Metabolites identified in maternal and fetal mouse samples at embryonic day 15.5

Pregnant mice were sampled at embryonic day 15.5, with maternal and fetal material taken from animals with or without maternal immune activation. Maternal immune activation is an immune challenge given to the pregnant dam to mimic infection in pregnancy, which is studied as a risk factor for neurodevelopmental disorders in the offspring. Here, maternal and fetal samples from both conditions are pooled into a single list of compounds named by matching fragment spectra to reference libraries.

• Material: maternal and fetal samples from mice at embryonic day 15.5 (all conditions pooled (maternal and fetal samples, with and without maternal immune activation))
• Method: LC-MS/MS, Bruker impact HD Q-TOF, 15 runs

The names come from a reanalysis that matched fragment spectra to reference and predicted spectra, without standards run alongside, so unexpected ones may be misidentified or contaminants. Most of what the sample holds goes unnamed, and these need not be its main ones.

{"Metabolite": "Glutamic acid", "Runs identified in": "8/15"}
{"Metabolite": "Methionine", "Runs identified in": "8/15"}
{"Metabolite": "Tyrosine", "Runs identified in": "6/15"}
{"Metabolite": "Inosine", "Runs identified in": "5/15"}
{"Metabolite": "N6-Succinyladenosine", "Runs identified in": "5/15"}
{"Metabolite": "N6-Succinyl-AMP", "Runs identified in": "4/15"}
{"Metabolite": "Pantothenic acid", "Runs identified in": "4/15"}
{"Metabolite": "5-Methyltetrahydrofolic acid", "Runs identified in": "3/15"}
{"Metabolite": "Phenylalanine", "Runs identified in": "3/15"}
{"Metabolite": "Kynurenine", "Runs identified in": "2/15"}

Besides common amino acids such as glutamic acid, methionine, tyrosine and phenylalanine, the list holds purine nucleotide metabolites: inosine, N6-succinyladenosine and N6-succinyl-AMP (adenylosuccinate), an intermediate of AMP synthesis. It also includes the circulating folate form 5-methyltetrahydrofolic acid, pantothenic acid (vitamin B5) and kynurenine, a tryptophan breakdown product. The study does not specify which maternal and fetal tissues or fluids were sampled, so no compound here can be assigned to one side or one material.